ASA2 Anthranilate synthase alpha subunit 2, chloroplastic in Arabidopsis thaliana

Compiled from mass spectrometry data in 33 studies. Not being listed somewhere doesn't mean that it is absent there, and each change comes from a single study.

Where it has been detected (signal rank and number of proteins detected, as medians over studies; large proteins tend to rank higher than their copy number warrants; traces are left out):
* shoot  no. 1500 of 5200 (4 studies, 280 to 3100)
* mature pollen  no. 1400 of 3700 (1 study)
* seed  no. 2400 of 7800 (1 study)
* leaf epidermis  no. 1700 of 3700 (1 study)
* leaf epidermis (Arabidopsis thaliana with Fusarium graminearum)  no. 1700 of 3600 (1 study)
* cell suspension culture  no. 2000 of 4800 (1 study)
* seedling  no. 2200 of 5400 (9 studies, middle half 1700 to 2400)
* cultured cells  no. 2200 of 5100 (2 studies, 1800 to 2700)
* leaf  no. 1800 of 3200 (5 studies, 1700 to 2500)
* rosette  no. 2000 of 3800 (3 studies, 1700 to 3000)
* root  no. 3300 of 7100 (4 studies, 1700 to 5000)
* whole plant  no. 2800 of 4800 (4 studies, 2500 to 6500)

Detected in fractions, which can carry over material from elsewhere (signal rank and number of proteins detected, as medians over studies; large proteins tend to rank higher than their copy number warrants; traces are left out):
* cell suspension culture, soluble fraction  no. 1300 of 6000 (1 study)

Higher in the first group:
* whole seedlings of Arabidopsis thaliana Col-0 grown 3 days in the dark; 24 h white light vs 0 h (etiolated): 2.2-fold (n=3)
* whole seedlings of Arabidopsis thaliana Col-0 grown 3 days in the dark; 48 h white light vs 0 h (etiolated): 2.8-fold (n=3)
* whole seedlings of Arabidopsis thaliana Col-0 grown 3 days in the dark; 72 h white light vs 0 h (etiolated): 3.5-fold (n=3)
* whole seedlings of Arabidopsis thaliana Col-0 grown 3 days in the dark; 96 h white light vs 0 h (etiolated): 3.9-fold (n=3)
* Arabidopsis thaliana Col-0 plants; carbon starvation vs control with carbon: 1.5-fold (n=4)